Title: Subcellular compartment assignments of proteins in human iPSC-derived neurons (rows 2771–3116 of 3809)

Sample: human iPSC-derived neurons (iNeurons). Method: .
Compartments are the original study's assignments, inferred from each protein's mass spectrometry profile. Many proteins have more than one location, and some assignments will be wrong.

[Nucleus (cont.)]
UHRF2 (E3 ubiquitin-protein ligase UHRF2); UIMC1 (BRCA1-A complex subunit RAP80); URB1 (Nucleolar pre-ribosomal-associated protein 1); URB2 (Unhealthy ribosome biogenesis protein 2 homolog); USP39 (Ubiquitin carboxyl-terminal hydrolase 39); USP42 (Ubiquitin carboxyl-terminal hydrolase 42); UTP11 (Probable U3 small nucleolar RNA-associated protein 11); UTP14A (U3 small nucleolar RNA-associated protein 14 homolog A); UTP18 (U3 small nucleolar RNA-associated protein 18 homolog); UTP20 (Small subunit processome component 20 homolog); UTP3 (Something about silencing protein 10); UTP4 (U3 small nucleolar RNA-associated protein 4 homolog); UTP6 (U3 small nucleolar RNA-associated protein 6 homolog).
VEZF1 (Vascular endothelial zinc finger 1); VIRMA (Protein virilizer homolog); WAPL (Wings apart-like protein homolog); WDR12 (Ribosome biogenesis protein WDR12); WDR19 (WD repeat-containing protein 19): UniProt's location: cell projection and cilium; WDR3 (WD repeat-containing protein 3); WDR33 (pre-mRNA 3' end processing protein WDR33); WDR36 (WD repeat-containing protein 36); WDR43 (WD repeat-containing protein 43); WDR46 (WD repeat-containing protein 46); WDR5 (WD repeat-containing protein 5); WDR70 (WD repeat-containing protein 70); WDR74 (WD repeat-containing protein 74).
WDR75 (WD repeat-containing protein 75); WDR89 (WD repeat-containing protein 89); XAB2 (Pre-mRNA-splicing factor SYF1); XPO5 (Exportin-5); XRCC1 (DNA repair protein XRCC1); XRCC5 (X-ray repair cross-complementing protein 5); XRCC6 (X-ray repair cross-complementing protein 6); YEATS2 (YEATS domain-containing protein 2); YEATS4 (YEATS domain-containing protein 4); YLPM1 (YLP motif-containing protein 1); YY1 (Transcriptional repressor protein YY1); ZBED4 (Zinc finger BED domain-containing protein 4); ZBTB10 (Zinc finger and BTB domain-containing protein 10).
ZBTB11 (Zinc finger and BTB domain-containing protein 11); ZBTB12 (Zinc finger and BTB domain-containing protein 12); ZBTB14 (Zinc finger and BTB domain-containing protein 14); ZBTB2 (Zinc finger and BTB domain-containing protein 2); ZBTB33 (Transcriptional regulator Kaiso); ZBTB34 (Zinc finger and BTB domain-containing protein 34); ZBTB40 (Zinc finger and BTB domain-containing protein 40); ZBTB46 (Zinc finger and BTB domain-containing protein 46); ZC3H11A (Zinc finger CCCH domain-containing protein 11A); ZC3H6 (Zinc finger CCCH domain-containing protein 6); ZCCHC8 (Zinc finger CCHC domain-containing protein 8); ZCRB1 (Zinc finger CCHC-type and RNA-binding motif-containing protein 1); ZEB1 (Zinc finger E-box-binding homeobox 1).
ZFP64 (Zinc finger protein 64); ZFP90 (Zinc finger protein 90 homolog); ZFP91 (E3 ubiquitin-protein ligase ZFP91); ZFR (Zinc finger RNA-binding protein); ZFTA (Zinc finger translocation-associated protein); ZFX (Zinc finger X-chromosomal protein); ZFY (Zinc finger Y-chromosomal protein); ZKSCAN1 (Zinc finger protein with KRAB and SCAN domains 1); ZKSCAN2 (Zinc finger protein with KRAB and SCAN domains 2); ZKSCAN8 (Zinc finger protein with KRAB and SCAN domains 8); ZMAT2 (Zinc finger matrin-type protein 2); ZMYM2 (Zinc finger MYM-type protein 2); ZMYM4 (Zinc finger MYM-type protein 4).
ZMYND8 (MYND-type zinc finger-containing chromatin reader ZMYND8); ZNF121 (Zinc finger protein 121); ZNF131 (Zinc finger protein 131); ZNF146 (Zinc finger protein OZF); ZNF148 (Zinc finger protein 148); ZNF160 (Zinc finger protein 160); ZNF184 (Zinc finger protein 184); ZNF189 (Zinc finger protein 189); ZNF197 (Zinc finger protein 197); ZNF219 (Zinc finger protein 219); ZNF22 (Zinc finger protein 22); ZNF250 (Zinc finger protein 250); ZNF260 (Zinc finger protein 260).
ZNF280C (Zinc finger protein 280C); ZNF292 (Zinc finger protein 292); ZNF316 (Zinc finger protein 316); ZNF318 (Zinc finger protein 318); ZNF324 (Zinc finger protein 324A); ZNF326 (DBIRD complex subunit ZNF326); ZNF346 (Zinc finger protein 346); ZNF362 (Zinc finger protein 362); ZNF384 (Zinc finger protein 384); ZNF397 (Zinc finger protein 397); ZNF436 (Zinc finger protein 436); ZNF445 (Zinc finger protein 445); ZNF462 (Zinc finger protein 462).
ZNF48 (Zinc finger protein 48); ZNF512B (Zinc finger protein 512B); ZNF516 (Zinc finger protein 516); ZNF518B (Zinc finger protein 518B); ZNF521 (Zinc finger protein 521); ZNF532 (Zinc finger protein 532); ZNF536 (Zinc finger protein 536); ZNF540 (Zinc finger protein 540); ZNF580 (Zinc finger protein 580); ZNF592 (Zinc finger protein 592); ZNF608 (Zinc finger protein 608); ZNF609 (Zinc finger protein 609); ZNF627 (Zinc finger protein 627).
ZNF629 (Zinc finger protein 629); ZNF638 (Zinc finger protein 638); ZNF644 (Zinc finger protein 644); ZNF646 (Zinc finger protein 646); ZNF652 (Zinc finger protein 652); ZNF664 (Zinc finger protein 664); ZNF687 (Zinc finger protein 687); ZNF708 (Zinc finger protein 708); ZNF71 (Zinc finger protein 71); ZNF740 (Zinc finger protein 740); ZNF768 (Zinc finger protein 768); ZNF770 (Zinc finger protein 770); ZNF771 (Zinc finger protein 771).
ZNF777 (Zinc finger protein 777); ZNF787 (Zinc finger protein 787); ZNF8 (Zinc finger protein 8); ZNF800 (Zinc finger protein 800); ZNF827 (Zinc finger protein 827); ZNF830 (Zinc finger protein 830); ZNF865 (Zinc finger protein 865); ZNHIT1 (Zinc finger HIT domain-containing protein 1); ZSCAN2 (Zinc finger and SCAN domain-containing protein 2); ZSCAN21 (Zinc finger and SCAN domain-containing protein 21).

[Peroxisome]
ABCD1 (ATP-binding cassette sub-family D member 1); ABCD3 (ATP-binding cassette sub-family D member 3); ACAA1 (3-ketoacyl-CoA thiolase, peroxisomal); ACOT8 (Acyl-coenzyme A thioesterase 8); ACOX1 (Peroxisomal acyl-coenzyme A oxidase 1); ACOX3 (Peroxisomal acyl-coenzyme A oxidase 3); AGPS (Alkyldihydroxyacetonephosphate synthase, peroxisomal); AMACR (Alpha-methylacyl-CoA racemase); CAT (Catalase); DECR2 (Peroxisomal 2,4-dienoyl-CoA reductase [(3E)-enoyl-CoA-producing]); DHRS4 (Dehydrogenase/reductase SDR family member 4); FAR1 (Fatty acyl-CoA reductase 1); G6PD (Glucose-6-phosphate 1-dehydrogenase); GNPAT (Dihydroxyacetone phosphate acyltransferase); LONP2 (Lon protease homolog 2, peroxisomal); NUDT12 (NAD-capped RNA hydrolase NUDT12).
NUDT19 (Acyl-coenzyme A diphosphatase NUDT19); PEX1 (Peroxisomal ATPase PEX1); PEX10 (Peroxisome biogenesis factor 10); PEX11B (Peroxisomal membrane protein 11B); PEX13 (Peroxisomal membrane protein PEX13); PEX14 (Peroxisomal membrane protein PEX14); PEX16 (Peroxisomal membrane protein PEX16); PEX2 (Peroxisome biogenesis factor 2); PEX26 (Peroxisome assembly protein 26); PEX3 (Peroxisomal biogenesis factor 3); PEX6 (Peroxisomal ATPase PEX6); PHYH (Phytanoyl-CoA dioxygenase, peroxisomal); SLC25A17 (Peroxisomal membrane protein PMP34); TMEM135 (Transmembrane protein 135).

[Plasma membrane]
ABCA5 (Cholesterol transporter ABCA5); ABCG4 (ATP-binding cassette sub-family G member 4); ABHD17B (Alpha/beta hydrolase domain-containing protein 17B); ABHD17C (Alpha/beta hydrolase domain-containing protein 17C): UniProt's location: recycling endosome membrane and cell projection; ABL2 (Tyrosine-protein kinase ABL2): UniProt's location: cytoplasm and cytoskeleton; ABLIM2 (Actin-binding LIM protein 2): UniProt's location: cytoplasm; ACVR1 (Activin receptor type-1); ACVR2B (Activin receptor type-2B); ADAM11 (Disintegrin and metalloproteinase domain-containing protein 11); ADAM17 (Disintegrin and metalloproteinase domain-containing protein 17); ADAM22 (Disintegrin and metalloproteinase domain-containing protein 22).
ADCY1 (Adenylate cyclase type 1); ADCY5 (Adenylate cyclase type 5); ADCY6 (Adenylate cyclase type 6); ADCY7 (Adenylate cyclase type 7); ADCY8 (Adenylate cyclase type 8); ADCY9 (Adenylate cyclase type 9); ADD2 (Beta-adducin); ADD3 (Gamma-adducin); ADGRB1 (Adhesion G protein-coupled receptor B1); ADGRB3 (Adhesion G protein-coupled receptor B3); ADGRG1 (Adhesion G-protein coupled receptor G1).
ADGRL1 (Adhesion G protein-coupled receptor L1); ADIPOR1 (Adiponectin receptor protein 1); ADRA2A (Alpha-2A adrenergic receptor); AFTPH (Aftiphilin): UniProt's location: cytoplasm and perinuclear region; AHNAK2 (Protein AHNAK2): UniProt's location: nucleus; AIDA (Axin interactor, dorsalization-associated protein); AJM1 (Apical junction component 1 homolog); AK5 (Adenylate kinase isoenzyme 5): UniProt's location: cytoplasm; AKAP5 (A-kinase anchor protein 5); ALCAM (CD166 antigen); ALK (ALK tyrosine kinase receptor).
ALPL (Alkaline phosphatase, tissue-nonspecific isozyme); AMIGO1 (Amphoterin-induced protein 1); AMT (Aminomethyltransferase, mitochondrial): UniProt's location: mitochondrion; ANK2 (Ankyrin 2); ANK3 (Ankyrin-3); ANO6 (Anoctamin-6); AP2B1 (AP-2 complex subunit beta); AP2M1 (AP-2 complex subunit mu); AP2S1 (AP-2 complex subunit sigma); APC (Adenomatous polyposis coli protein); APLP1 (Amyloid beta precursor like protein 1).
APP (Amyloid-beta precursor protein); ARF6 (ADP-ribosylation factor 6); ARHGAP33 (Rho GTPase-activating protein 33); ARMH4 (Armadillo-like helical domain-containing protein 4); ARVCF (Splicing regulator ARVCF); ASIC1 (Acid-sensing ion channel 1); ATP11A (Phospholipid-transporting ATPase IH); ATP1B1 (Sodium/potassium-transporting ATPase subunit beta-1); ATP1B2 (Sodium/potassium-transporting ATPase subunit beta-2); ATP1B3 (Sodium/potassium-transporting ATPase subunit beta-3); ATP2B1 (Plasma membrane calcium-transporting ATPase 1).
ATP2B2 (Plasma membrane calcium-transporting ATPase 2); ATP2B3 (Calcium-transporting ATPase); ATP6V1F (V-type proton ATPase subunit F): UniProt's location: cytoplasmic vesicle and secretory vesicle; ATP8A2 (Phospholipid-transporting ATPase IB); ATRN (Attractin); ATRNL1 (Attractin-like protein 1); BAALC (Brain and acute leukemia cytoplasmic protein): UniProt's location: cytoplasm and synapse; BAIAP2 (BAR/IMD domain-containing adapter protein 2): UniProt's location: cytoplasm and membrane; BASP1 (Brain acid soluble protein 1); BCAM (Basal cell adhesion molecule); BDH2 (Dehydrogenase/reductase SDR family member 6): UniProt's location: cytoplasm.
BMPR1A (Bone morphogenetic protein receptor type-1A); BMPR2 (Bone morphogenetic protein receptor type-2); BRINP1 (BMP/retinoic acid-inducible neural-specific protein 1): UniProt's location: cytoplasm; BTN2A1 (Butyrophilin subfamily 2 member A1); C1orf198 (Uncharacterized protein C1orf198): UniProt's location: cytoplasm; C1orf21 (Uncharacterized protein C1orf21); C2CD5 (C2 domain-containing protein 5); C2orf72 (Uncharacterized protein C2orf72); CABLES2 (CDK5 and ABL1 enzyme substrate 2); CACNA1B (Voltage-dependent N-type calcium channel subunit alpha-1B); CACNA1E (Voltage-dependent R-type calcium channel subunit alpha-1E).
CACNA2D2 (Voltage-dependent calcium channel subunit alpha-2/delta-2); CACNA2D3 (Voltage-dependent calcium channel subunit alpha-2/delta-3); CACNB3 (Voltage-dependent L-type calcium channel subunit beta-3): UniProt's location: cytoplasm; CACNG8 (Voltage-dependent calcium channel gamma-8 subunit); CADM1 (Cell adhesion molecule 1); CADM2 (Cell adhesion molecule 2); CADM3 (Cell adhesion molecule 3); CADM4 (Cell adhesion molecule 4); CAPN5 (Calpain-5); CARMIL3 (Capping protein, Arp2/3 and myosin-I linker protein 3); CASK (Peripheral plasma membrane protein CASK).
CASKIN1 (Caskin-1): UniProt's location: cytoplasm; CBARP (Voltage-dependent calcium channel beta subunit-associated regulatory protein); CBLN1 (Cerebellin-1); CC2D1A (Coiled-coil and C2 domain-containing protein 1A): UniProt's location: cytoplasm and nucleus; CCNY (Cyclin-Y); CCZ1B (Vacuolar fusion protein CCZ1 homolog B): UniProt's location: lysosome; CD151 (CD151 antigen); CD200 (OX-2 membrane glycoprotein); CD276 (CD276 antigen); CD47 (Leukocyte surface antigen CD47); CD99 (CD99 antigen).
CD99L2 (CD99 antigen-like protein 2); CDC42 (Cell division control protein 42 homolog); CDC42SE2 (CDC42 small effector protein 2); CDH10 (Cadherin-10); CDH11 (Cadherin-11); CDH13 (Cadherin-13); CDH18 (Cadherin-18); CDH2 (Cadherin-2); CDH7 (Cadherin-7); CDH8 (Cadherin-8); CDIP1 (Cell death-inducing p53-target protein 1): UniProt's location: late endosome membrane and lysosome.
CELSR3 (Cadherin EGF LAG seven-pass G-type receptor 3); CEMIP2 (Cell surface hyaluronidase CEMIP2); CERK (Ceramide kinase); CHMP2A (Charged multivesicular body protein 2a): UniProt's location: late endosome membrane and nucleus; CHMP6 (Charged multivesicular body protein 6): UniProt's location: endomembrane system and endosome membrane; CHRNB3 (Neuronal acetylcholine receptor subunit beta-3); CKAP5 (Cytoskeleton-associated protein 5): UniProt's location: cytoplasm and cytoskeleton; CLDND1 (Claudin domain-containing protein 1); CNNM2 (Metal transporter CNNM2); CNNM3 (Metal transporter CNNM3); CNP (2',3'-cyclic-nucleotide 3'-phosphodiesterase).
CNR1 (Cannabinoid receptor 1); CNTFR (Ciliary neurotrophic factor receptor subunit alpha); CNTN1 (Contactin-1); CNTN4 (Contactin-4); CNTNAP1 (Contactin-associated protein 1); CNTNAP2 (Contactin-associated protein-like 2); CNTNAP5 (Contactin-associated protein-like 5); CORO2A (Coronin-2A); CPD (Carboxypeptidase D); CRIM1 (Cysteine-rich motor neuron 1 protein); CRTAC1 (Cartilage acidic protein 1).
CSMD1 (CUB and sushi domain-containing protein 1); CSNK1G1 (non-specific serine/threonine protein kinase); CSNK1G3 (Casein kinase I isoform gamma-3): UniProt's location: cytoplasm; CSPG5 (Chondroitin sulfate proteoglycan 5); CTNNA1 (Catenin alpha-1); CTNND1 (Catenin delta 1); CTNND2 (Catenin delta-2); CTTNBP2NL (CTTNBP2 N-terminal-like protein): UniProt's location: cell projection and lamellipodium; CXADR (Coxsackievirus and adenovirus receptor); CXCR4 (C-X-C chemokine receptor type 4); CYFIP1 (Cytoplasmic FMR1-interacting protein 1): UniProt's location: cytoplasm and perinuclear region.
DAAM1 (Disheveled-associated activator of morphogenesis 1): UniProt's location: cytoplasm and cytoskeleton; DAB2IP (Disabled homolog 2-interacting protein); DAG1 (Dystroglycan 1); DCC (Netrin receptor DCC); DCHS1 (Protocadherin-16); DCUN1D3 (DCN1-like protein 3); DISP2 (Protein dispatched homolog 2); DMWD (Dystrophia myotonica WD repeat-containing protein): UniProt's location: cytoplasm and nucleus; DNER (Delta and Notch-like epidermal growth factor-related receptor); DOCK11 (Dedicator of cytokinesis protein 11); DPP10 (Inactive dipeptidyl peptidase 10).
DTX1 (E3 ubiquitin-protein ligase DTX1): UniProt's location: cytoplasm and nucleus; DTX3 (Probable E3 ubiquitin-protein ligase DTX3): UniProt's location: cytoplasm; DTX4 (E3 ubiquitin-protein ligase DTX4): UniProt's location: cytoplasm; DVL1 (Segment polarity protein dishevelled homolog DVL-1); DYSF (Dysferlin); ECEL1 (Endothelin-converting enzyme-like 1); EFNA5 (Ephrin-A5); EFNB1 (Ephrin-B1); EFNB2 (Ephrin-B2); EFR3B (Protein EFR3 homolog B); EGFR (Epidermal growth factor receptor).
EHD3 (EH domain-containing protein 3); EHD4 (EH domain-containing protein 4); ELFN1 (Protein ELFN1); ELFN2 (Protein phosphatase 1 regulatory subunit 29); ENPP1 (Ectonucleotide pyrophosphatase/phosphodiesterase family member 1); EPB41L1 (Erythrocyte membrane protein band 4.1 like 1); EPB41L2 (Erythrocyte membrane protein band 4.1 like 2); EPB41L3 (Erythrocyte membrane protein band 4.1 like 3); EPB41L4A (Band 4.1-like protein 4A): UniProt's location: cytoplasm and cytoskeleton; EPB41L4B (Band 4.1-like protein 4B); EPB41L5 (Band 4.1-like protein 5).
EPHA3 (Ephrin type-A receptor 3); EPHA6 (Ephrin type-A receptor 6); EPHB1 (Ephrin type-B receptor 1); EPHB2 (Ephrin type-B receptor 2); EPHB3 (Ephrin type-B receptor 3); EXOC1 (Exocyst complex component 1); EXOC2 (Exocyst complex component 2): UniProt's location: midbody and midbody ring; EZR (Ezrin); F2R (Proteinase-activated receptor 1); FAM131B (Protein FAM131B); FAM13C (Protein FAM13C).
FAM171A1 (Protein FAM171A1); FAM171A2 (Protein FAM171A2).